# histone cluster 1 H1 family member c (HIST1H1C) in Homo sapiens

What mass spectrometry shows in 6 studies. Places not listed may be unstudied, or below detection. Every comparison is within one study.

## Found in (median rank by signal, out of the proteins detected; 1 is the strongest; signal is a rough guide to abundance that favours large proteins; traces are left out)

- ReN-derived astrocytes; rank 33 of 2300 (1 study)
- brain microvascular endothelial cells; rank 270 of 4400 (2 studies, 150 to 390)
- NALM-6 cells; rank 1000 of 8100 (1 study)

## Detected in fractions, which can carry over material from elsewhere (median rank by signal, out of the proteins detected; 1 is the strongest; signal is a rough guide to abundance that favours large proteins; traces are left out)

- brain microvascular endothelial cells, extracellular vesicles; rank 60 of 2900 (1 study)
- HCC4018 cells, culture medium; rank 73 of 1500 (1 study)
- NCI-H2081 cells, culture medium; rank 97 of 1400 (1 study)

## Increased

- human CRL-1620 brain cancer cells; Plasmax vs EMEM culture medium: 4.9× (n=3)

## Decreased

- primary human brain microvascular endothelial cells; paraquat (100 µM, 24 h) vs untreated: 2.2× (n=3)